## Rattus norvegicus Myotilin (Myot)

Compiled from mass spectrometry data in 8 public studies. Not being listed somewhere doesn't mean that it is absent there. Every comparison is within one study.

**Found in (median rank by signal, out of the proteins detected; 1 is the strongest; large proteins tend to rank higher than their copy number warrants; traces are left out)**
• skeletal muscle | rank 130 of 3400 (1 study)
• tibialis anterior muscle | rank 77 of 640 (1 study)
• bone marrow mesenchymal stromal cells | rank 1800 of 7300 (1 study)
• cochlea | rank 1300 of 2000 (1 study)
• heart | rank 2900 of 6400 (3 studies, 2600 to 3800)

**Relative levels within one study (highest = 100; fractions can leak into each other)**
• skeletal muscle 100

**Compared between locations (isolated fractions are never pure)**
• defect callus with scaffold vs contralateral bone, diabetic rats, 21 days [femoral bone tissue of rats]: 1.5-fold higher (n=4)
• leg muscle vs kidney [Rattus norvegicus]: quantified only in leg muscle (n=4)